**Stimulator of interferon genes protein (Sting1) in Rattus norvegicus [F1M391]**

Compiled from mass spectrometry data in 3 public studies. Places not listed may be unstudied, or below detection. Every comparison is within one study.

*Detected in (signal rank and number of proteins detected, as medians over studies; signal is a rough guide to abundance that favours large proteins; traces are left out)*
INS-1E cells — #7100 of 10000 (1 study)

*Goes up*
NHE6 knockout vs wild type, in hippocampus of 8.5-month-old male rats: 1.3× (n=7)
24 h after oleic acid vs before treatment, in lung tissue of rats: 1.7× (n=3)